# YFH7, ATP-dependent kinase YFH7, Saccharomyces cerevisiae

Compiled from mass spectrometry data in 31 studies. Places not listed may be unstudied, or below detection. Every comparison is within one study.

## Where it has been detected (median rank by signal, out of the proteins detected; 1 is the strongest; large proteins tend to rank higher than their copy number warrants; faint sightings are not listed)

* cultured cells; rank 2000 of 3600 (30 studies, middle half 1400 to 2500)

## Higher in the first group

* rpn4 deletion vs wild type, both untreated, in wild-type Saccharomyces cerevisiae cells grown in SCD medium: 1.5× (n=4)
* ups1Δ vs wild type, in Saccharomyces cerevisiae cells grown in synthetic complete glucose medium: 1.7× (n=4)
* desiccated and rehydrated soluble fraction vs total lysate, in clarified lysate of Saccharomyces cerevisiae BY4742 cells from log-phase culture: 1.9× (n=3)
* oleate vs glucose as carbon source, in whole cells of Saccharomyces cerevisiae strain BY4741: 1.6× (n=4)

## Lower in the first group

* 46 °C for 30 min vs 25 °C, in soluble fraction of Saccharomyces cerevisiae cultures: 2.9× (n=3)